# Mus musculus Tmem26, Transmembrane protein 26

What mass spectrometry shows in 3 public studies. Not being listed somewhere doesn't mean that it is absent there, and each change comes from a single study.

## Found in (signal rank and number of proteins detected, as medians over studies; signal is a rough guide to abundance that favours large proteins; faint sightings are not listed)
- kidney glomerulus  rank 2700 of 8800 (1 study)
- glomerular endothelial cells  rank 1900 of 4000 (1 study)
- glomeruli  rank 6600 of 9700 (1 study)

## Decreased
- anti-THSD7A IgG vs control IgG, in wild-type mice, in isolated glomeruli of mice: 1.8x (n=7)

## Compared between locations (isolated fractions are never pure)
- mesangial cells vs endothelial cells, in Mus musculus: quantified only in endothelial (n=5)